**TAX4 – Protein TAX4 in Saccharomyces cerevisiae [P47030]**

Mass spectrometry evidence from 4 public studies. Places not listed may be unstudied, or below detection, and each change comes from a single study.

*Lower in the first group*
- clarified lysate of Saccharomyces cerevisiae BY4742 cells from log-phase culture; desiccated and rehydrated soluble fraction vs total lysate: 1.9x (n=3)

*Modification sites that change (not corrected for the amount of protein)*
- S158 phosphorylation (P47030): Saccharomyces cerevisiae cells grown in SD medium; PKA inhibitor vs untreated, in exponential growth: 4.5x higher (n=3)
- S292 phosphorylation (P47030): Saccharomyces cerevisiae cells grown in synthetic dextrose complete medium; rapamycin for 1 h vs untreated, in npr1 deletion cells: 1.6x higher (n=3)
- S292 phosphorylation (P47030): Saccharomyces cerevisiae wild-type cells grown in synthetic dextrose complete medium; nitrogen starvation vs exponential growth, wild type: 3.9x higher (n=6)
- S56 phosphorylation (P47030): Saccharomyces cerevisiae cells grown in synthetic dextrose complete medium; rapamycin for 1 h vs untreated, in npr1 deletion cells: 1.9x higher (n=3)